## UBA5, Ubiquitin-like modifier-activating enzyme 5 in Homo sapiens [Q9GZZ9] (entries 1 to 250 of 750)

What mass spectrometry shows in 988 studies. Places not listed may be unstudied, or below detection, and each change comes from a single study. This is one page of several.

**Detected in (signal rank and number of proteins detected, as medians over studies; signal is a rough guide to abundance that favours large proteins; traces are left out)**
* low-grade serous ovarian cancer cells [no. 410 of 3400 (1 study)]
* HEK293T cells (Homo sapiens with Severe acute respiratory syndrome coronavirus 2) [no. 640 of 5200 (1 study)]
* RPMI-8226 cells [no. 760 of 6200 (2 studies, 700 to 820)]
* blastocyst [no. 850 of 5800 (1 study)]
* prostate tumor orthograft (Homo sapiens with Mus musculus) [no. 610 of 3000 (1 study)]
* 2-cell embryo [no. 960 of 6100 (1 study)]
* exocrine pancreas [no. 950 of 5800 (2 studies, 950 to 960)]
* lymphoma cell lines [no. 1200 of 9100 (1 study)]
* GP2d cells [no. 1000 of 6200 (1 study)]
* red blood cells [no. 280 of 460 (1 study)]
* pancreas [no. 920 of 4500 (5 studies, 700 to 1500)]
* germinal vesicle oocytes [no. 1100 of 6000 (1 study)]
* NALM-6 cells [no. 1200 of 8100 (1 study)]
* MRC-5 cells (Homo sapiens with Simian adenovirus Y25 with Severe acute respiratory syndrome coronavirus 2) [no. 1100 of 5900 (1 study)]
* AMO-1 cells [no. 1100 of 5300 (1 study)]
* pelvis bone marrow [no. 1100 of 5500 (1 study)]
* HMy2.C1R cells [no. 1300 of 7700 (1 study)]
* KMS-34 cells [no. 1000 of 4700 (1 study)]
* QBI-293 cells [no. 1400 of 7000 (1 study)]
* OCI-Ly1 cells [no. 1500 of 7900 (1 study)]
* LS1034 cells [no. 1600 of 7900 (1 study)]
* iPSC-derived dopaminergic neurons [no. 1700 of 8800 (1 study)]
* Ramos cells [no. 1200 of 4500 (5 studies, 790 to 1800)]
* exocrine pancreas parenchyma [no. 1400 of 5900 (1 study)]
* blood platelets [no. 1100 of 3700 (2 studies, 1000 to 1200)]
* A549-hACE2 cells [no. 1500 of 6700 (1 study)]
* OV81.2 cells [no. 1600 of 7200 (1 study)]
* A549-hACE2 cells (Homo sapiens with Severe acute respiratory syndrome coronavirus 2) [no. 1500 of 6700 (1 study)]
* A431 cells [no. 1200 of 4400 (3 studies, 1200 to 2300)]
* articular chondrocytes [no. 1600 of 7200 (1 study)]
* COR-L24 cells [no. 1700 of 8500 (1 study)]
* MM.1S cells [no. 1400 of 5600 (8 studies, middle half 1000 to 1800)]
* NCI-H929 cells [no. 1800 of 8500 (1 study)]
* NCI-H292 cells [no. 1500 of 6000 (1 study)]
* sperm [no. 1400 of 5000 (5 studies, 1100 to 3200)]
* SK-MEL-147 cells [no. 1700 of 8000 (1 study)]
* NIH:OVCAR-3 cells [no. 1400 of 4900 (1 study)]
* IGROV1 cells [no. 1400 of 5200 (1 study)]
* Panc-1 cells [no. 1500 of 6200 (6 studies, 250 to 3800)]
* OPM-2 cells [no. 1800 of 8100 (1 study)]
* NCI-H1975 cells [no. 1500 of 5500 (2 studies, 1300 to 1600)]
* Calu-3 cells (Homo sapiens with Severe acute respiratory syndrome coronavirus 2) [no. 1700 of 7400 (4 studies, 1100 to 2400)]
* LM2 cells [no. 1700 of 7400 (1 study)]
* H4 cells [no. 1400 of 5100 (1 study)]
* tear fluid [no. 1100 of 3100 (4 studies, 1000 to 1200)]
* SK-N-BE(2)-C cells [no. 1400 of 4700 (1 study)]
* HEL92.1.7 cells [no. 1600 of 5800 (1 study)]
* HCC1937 cells [no. 1300 of 4100 (1 study)]
* temporal cortex [no. 1400 of 4800 (2 studies, 1400 to 1500)]
* NCI-H838 cells [no. 1200 of 3100 (1 study)]
* HFF-1 cells (Homo sapiens with Monkeypox virus) [no. 1100 of 3000 (1 study)]
* head and neck squamous cell carcinoma tumor [no. 2000 of 9200 (1 study)]
* HT-1080 cells [no. 1500 of 5000 (5 studies, 1400 to 3100)]
* SET-2 cells [no. 1600 of 5900 (1 study)]
* Jurkat cells [no. 1700 of 6300 (16 studies, middle half 1500 to 2300)]
* pancreatic cancer cell lines [no. 1200 of 3500 (1 study)]
* LX-2 cells [no. 1800 of 7300 (2 studies, 1300 to 2300)]
* pancreatic neuroendocrine neoplasm [no. 1700 of 7000 (1 study)]
* BLM cells [no. 1800 of 7700 (1 study)]
* anterior lens capsule [no. 1500 of 5500 (1 study)]
* prostate cancer organoids [no. 1800 of 7100 (1 study)]
* CCRF-CEM cells [no. 1300 of 3600 (1 study)]
* KG-1a cells [no. 1700 of 6000 (1 study)]
* H1792 cells [no. 1200 of 2900 (1 study)]
* adrenal gland [no. 1700 of 6300 (3 studies, 1400 to 2000)]
* NB4 cells [no. 1700 of 6000 (1 study)]
* vertebra bone marrow [no. 1600 of 5400 (1 study)]
* retinal pigment epithelium [no. 1800 of 7100 (1 study)]
* SCaBER cells [no. 1600 of 5400 (1 study)]
* bone marrow mesenchymal progenitor cells [no. 1300 of 3500 (1 study)]
* Huh7 xenograft tumor (Homo sapiens with Mus musculus) [no. 1400 of 4400 (1 study)]
* 22Rv1 cells [no. 1600 of 5100 (8 studies, middle half 1400 to 2600)]
* low-grade serous ovarian carcinoma cell lines [no. 1600 of 5500 (1 study)]
* MRC-5 cells [no. 1500 of 4700 (2 studies, 1200 to 1800)]
* T-ALL cells [no. 1900 of 7500 (1 study)]
* dermal fibroblasts [no. 1700 of 5800 (7 studies, 1400 to 3200)]
* skin organoid epidermis [no. 1800 of 7100 (1 study)]
* MIA PaCa-2 cells [no. 1700 of 6100 (9 studies, middle half 1300 to 2000)]
* MDA-MB-468 cells [no. 1600 of 5600 (5 studies, 1300 to 3400)]
* LP-1 cells [no. 2000 of 8100 (1 study)]
* pancreatic tumor [no. 2000 of 8200 (2 studies, 1700 to 2300)]
* PLB-985 cells [no. 1700 of 5900 (1 study)]
* mammary epithelial and breast cancer cell lines [no. 1400 of 4300 (1 study)]
* bone marrow plasma cells [no. 1600 of 4900 (2 studies, 1400 to 1700)]
* NCI-H1568 cells [no. 1900 of 7200 (1 study)]
* prostate [no. 1500 of 4700 (2 studies)]
* Mono-Mac-6 cells [no. 1700 of 6000 (1 study)]
* medulloblastoma tumor [no. 2000 of 8300 (1 study)]
* SW1990 cells [no. 1900 of 7000 (1 study)]
* PEER cells [no. 1300 of 3400 (1 study)]
* left ventricle myocardium [no. 1200 of 2700 (1 study)]
* placenta barrier model [no. 1900 of 7000 (1 study)]
* HSB-2 cells [no. 1300 of 3300 (1 study)]
* bronchoalveolar lavage fluid [no. 1500 of 4600 (1 study)]
* MelJuSo cells [no. 1900 of 6700 (1 study)]
* placenta [no. 1100 of 2500 (1 study)]
* HEK293T cells [no. 1700 of 5500 (39 studies, middle half 1300 to 2700)]
* BT-474 cells [no. 1700 of 5800 (4 studies, 1300 to 2400)]
* KG-1 cells [no. 1800 of 6000 (1 study)]
* cultured adipocytes [no. 1800 of 6000 (1 study)]
* CD34+ hematopoietic stem/progenitor cells [no. 1900 of 7000 (1 study)]
* WPMY-1 cells [no. 1300 of 3100 (1 study)]
* JJN-3 cells [no. 2100 of 8400 (1 study)]
* organotypic epidermis [no. 1900 of 6700 (1 study)]
* MDA-MB-415 cells [no. 1500 of 4000 (1 study)]
* MM6 cells [no. 1800 of 5900 (1 study)]
* jejunal mucosa [no. 1800 of 6400 (1 study)]
* trophectoderm stem cells [no. 1300 of 3000 (1 study)]
* RKO cells [no. 1800 of 5900 (7 studies, 710 to 4300)]
* HepAD38 cells [no. 1500 of 4400 (1 study)]
* HL-60 cells [no. 1700 of 5500 (4 studies, 1200 to 2900)]
* SIG-M5 cells [no. 1800 of 5800 (1 study)]
* JeKo-1 cells [no. 1800 of 5500 (1 study)]
* T cells [no. 1500 of 4000 (5 studies, 1300 to 1900)]
* OVCAR-3 cells [no. 2200 of 8700 (2 studies, 1800 to 2600)]
* ALL-SIL cells [no. 1400 of 3300 (1 study)]
* SQ20B cells [no. 1400 of 3200 (1 study)]
* DLD-1 cells [no. 1600 of 4600 (7 studies, 1200 to 1900)]
* pancreatic cancer cells [no. 2000 of 7000 (2 studies, 1900 to 2200)]
* Huh7 cells (Homo sapiens with SARS coronavirus) [no. 1900 of 6500 (1 study)]
* U1 cells (Homo sapiens with Human immunodeficiency virus 1) [no. 1900 of 6400 (1 study)]
* SW1463 cells [no. 2200 of 8600 (1 study)]
* SNU-C5 cells (Homo sapiens with Escherichia coli) [no. 2300 of 9100 (1 study)]
* LOUCY cells [no. 1500 of 3600 (1 study)]
* PL-21 cells [no. 1800 of 5700 (1 study)]
* medulloblastoma [no. 2100 of 7700 (2 studies, 2000 to 2200)]
* CHP-212 cells [no. 1100 of 1900 (1 study)]
* MUTZ-3 cells [no. 1600 of 4200 (1 study)]
* granulosa cells [no. 1700 of 5200 (2 studies, 1700 to 1800)]
* RS4;11 cells [no. 1900 of 5800 (1 study)]
* BEAS-2B cells [no. 1700 of 5100 (2 studies, 1300 to 2200)]
* HPB-ALL cells [no. 1400 of 3200 (1 study)]
* Merkel cell carcinoma xenograft tumor (Homo sapiens with Mus musculus) [no. 2500 of 11000 (1 study)]
* skull bone marrow [no. 1600 of 4300 (1 study)]
* NB1 cells [no. 2200 of 8300 (2 studies, 1900 to 2600)]
* BE(2)-C cells [no. 1800 of 5400 (2 studies, 1400 to 2200)]
* HFFF2 cells [no. 2000 of 6700 (1 study)]
* hESC-derived organoids [no. 2100 of 7200 (1 study)]
* 92-1 cells [no. 1300 of 2900 (1 study)]
* osteosarcoma cells [no. 2100 of 7100 (1 study)]
* neuroblastoma cells [no. 1500 of 3800 (1 study)]
* metastatic pancreatic ductal adenocarcinoma tumor [no. 2100 of 7000 (1 study)]
* SKOV3-IP1 cells [no. 2000 of 6300 (1 study)]
* OE19 cells [no. 1400 of 3200 (1 study)]
* bronchial epithelial cells (Homo sapiens with Severe acute respiratory syndrome-related coronavirus) [no. 1800 of 5400 (1 study)]
* dental pulp stem cells [no. 1600 of 4400 (1 study)]
* HFFF-TERT fibroblasts [no. 2100 of 6900 (2 studies, 1500 to 2600)]
* HFFF-TERT fibroblasts (Homo sapiens with Vaccinia virus) [no. 2100 of 6900 (2 studies, 1500 to 2600)]
* double-positive cells [no. 1900 of 5800 (1 study)]
* neurons [no. 1900 of 5800 (1 study)]
* T47D cells [no. 1800 of 5200 (6 studies, 1400 to 3000)]
* primary hepatocytes [no. 1800 of 5400 (2 studies, 1800 to 1900)]
* white matter [no. 1800 of 5200 (2 studies)]
* platelets [no. 1500 of 3500 (4 studies, 1300 to 1900)]
* HAP1 cells [no. 2100 of 7100 (10 studies, middle half 1900 to 2800)]
* lymphoblastoid cells [no. 1500 of 3600 (2 studies, 1400 to 1600)]
* N/TERT keratinocytes [no. 1700 of 4700 (1 study)]
* SUP-T1 cells [no. 1400 of 3100 (1 study)]
* GSC456 glioblastoma stem cells [no. 2100 of 7000 (1 study)]
* KARPAS-45 cells [no. 1500 of 3400 (1 study)]
* fibroblasts (Homo sapiens with human cytomegalovirus) [no. 2000 of 6600 (1 study)]
* Calu-3 cells [no. 2200 of 7400 (2 studies, 1400 to 2900)]
* SH-SY5Y cells [no. 2200 of 7500 (13 studies, middle half 2000 to 2800)]
* U2OS cells [no. 1900 of 5900 (16 studies, middle half 1700 to 2800)]
* iPSC-derived cardiac cells [no. 2100 of 6800 (1 study)]
* SKM-1 cells [no. 2000 of 6000 (1 study)]
* SNU-C5 cells [no. 2300 of 8000 (1 study)]
* Huh-7 Lunet cells [no. 1300 of 2700 (1 study)]
* K562 cells [no. 2000 of 6000 (22 studies, middle half 1600 to 2300)]
* ME-1 cells [no. 1900 of 5800 (1 study)]
* bronchial epithelial cells (Homo sapiens with Severe acute respiratory syndrome coronavirus 2) [no. 1900 of 5400 (1 study)]
* UT-7 cells [no. 2000 of 5900 (1 study)]
* keratinocytes [no. 1600 of 4000 (5 studies, 1300 to 2400)]
* oocytes [no. 1100 of 1900 (1 study)]
* giant cell tumor of bone cells [no. 2200 of 7000 (1 study)]
* HK-2 cells (Homo sapiens with Severe acute respiratory syndrome coronavirus 2) [no. 1700 of 4300 (1 study)]
* pancreatic stellate cells [no. 1700 of 4200 (1 study)]
* HCCLM3 cells [no. 2000 of 5800 (1 study)]
* P12-ICHIKAWA cells [no. 1500 of 3300 (1 study)]
* MV4-11 cells [no. 2100 of 6300 (6 studies, 1200 to 2800)]
* OVSAHO cells [no. 1800 of 5000 (1 study)]
* LPS141 cells [no. 2100 of 6600 (1 study)]
* cerebral organoids [no. 2200 of 7200 (4 studies, 1700 to 2800)]
* MOLT-16 cells [no. 1500 of 3400 (1 study)]
* sputum [no. 1300 of 2600 (1 study)]
* MOLM-13 cells [no. 2000 of 5800 (3 studies, 1200 to 2700)]
* A673 cells [no. 2000 of 5900 (2 studies, 1300 to 2700)]
* bone marrow mesenchymal stem cells [no. 2000 of 5500 (2 studies, 1700 to 2200)]
* lung [no. 1900 of 5300 (6 studies, 1300 to 3200)]
* MD55A3 cells [no. 2300 of 7700 (1 study)]
* mesenchymal stem cells [no. 2100 of 6300 (3 studies, 1100 to 3800)]
* colon goblet cells [no. 2200 of 6800 (1 study)]
* CD4+ T cells [no. 2300 of 7700 (3 studies, 1500 to 5300)]
* AsPC-1 cells [no. 1900 of 5300 (2 studies, 1800 to 2000)]
* CD4+CCR6+ T cells [no. 1900 of 5000 (1 study)]
* THP-1 cells (Homo sapiens with Mycobacterium marinum) [no. 1500 of 3100 (1 study)]
* intestinal epithelial cell monolayers [no. 2000 of 5500 (1 study)]
* OCI-AML5 cells [no. 2000 of 5900 (1 study)]
* A431/CCKBR cells [no. 1600 of 3500 (1 study)]
* amygdala [no. 1100 of 1700 (1 study)]
* H9 embryonic stem cells [no. 1800 of 4600 (1 study)]
* Hs 578T cells [no. 2000 of 5600 (2 studies, 650 to 3400)]
* iPSC-derived midbrain dopaminergic neurons [no. 2200 of 6800 (2 studies, 2000 to 2400)]
* THP-1 cells [no. 2100 of 5900 (13 studies, middle half 1800 to 2200)]
* synovial membrane [no. 2200 of 7000 (1 study)]
* Huh1 cells [no. 2100 of 5900 (2 studies, 1900 to 2200)]
* pancreatic islets [no. 1900 of 4700 (3 studies, 1200 to 1900)]
* SEM cells [no. 2500 of 8100 (1 study)]
* MOLT-4 cells [no. 2000 of 5600 (2 studies, 1600 to 2400)]
* SW48 cells [no. 1600 of 3400 (1 study)]
* SeAx cells [no. 1600 of 3500 (1 study)]
* NCH82 cells [no. 1400 of 2600 (1 study)]
* HEL cells [no. 2000 of 5500 (1 study)]
* kidney tubulointerstitium [no. 2300 of 6800 (1 study)]
* Ewing sarcoma xenograft tumors (Homo sapiens with Mus musculus) [no. 2000 of 5600 (1 study)]
* 143B cells [no. 1800 of 4500 (1 study)]
* KM12C cells [no. 2300 of 6800 (1 study)]
* BJ-5ta cells [no. 2200 of 6400 (1 study)]
* telencephalic organoids [no. 2100 of 5900 (1 study)]
* A375 cells [no. 2100 of 6000 (13 studies, middle half 1800 to 2400)]
* neural progenitor cells [no. 2300 of 7300 (3 studies, 2200 to 3400)]
* MCF-7 cells [no. 2100 of 5600 (24 studies, middle half 1400 to 2600)]
* SK-MEL-239 cells [no. 1900 of 4700 (1 study)]
* melanoma [no. 2400 of 7300 (3 studies, 2300 to 3700)]
* urothelial cells (Homo sapiens with BK polyomavirus) [no. 2400 of 7500 (1 study)]
* QH cells [no. 1600 of 3500 (1 study)]
* brain organoids (Homo sapiens with Oropouche virus) [no. 2000 of 5200 (1 study)]
* HFF-1 cells [no. 1900 of 4700 (4 studies, 1200 to 2700)]
* KM12SM cells [no. 2300 of 6700 (1 study)]
* trophectoderm-like cells [no. 2600 of 8600 (1 study)]
* jejunal enteroids [no. 2300 of 6700 (1 study)]
* osteoblasts [no. 2300 of 7100 (1 study)]
* blood neutrophils [no. 1800 of 4000 (6 studies, 1100 to 2700)]
* occipital cortex [no. 1700 of 3800 (1 study)]
* urothelial cells [no. 2400 of 7500 (1 study)]
* H4 neuroglioma cells [no. 1600 of 3500 (1 study)]
* PSN1 cells [no. 2600 of 8900 (1 study)]
* HFFF-TERT fibroblasts (Homo sapiens with human cytomegalovirus) [no. 2100 of 5800 (1 study)]
* MKN45 cells [no. 1400 of 2400 (1 study)]
* CD8+ T cell clones [no. 1500 of 2800 (1 study)]
* ES-2 cells [no. 2000 of 4800 (1 study)]
* TT cells [no. 2500 of 8100 (1 study)]
* EOL-1 cells [no. 2200 of 5900 (1 study)]
* RPE1 cells [no. 1900 of 4600 (3 studies, 1900 to 3100)]
* PANC-1 and stellate cell co-culture [no. 1300 of 2200 (1 study)]
* SK-MEL-2 cells [no. 2300 of 6600 (1 study)]
* OKF6/TERT1 cells [no. 1800 of 4100 (1 study)]
* CD8+ T cells [no. 1500 of 2800 (2 studies, 1300 to 1700)]
* colon cancer cells [no. 2200 of 6100 (1 study)]
* liver [no. 2000 of 4900 (13 studies, middle half 1600 to 2600)]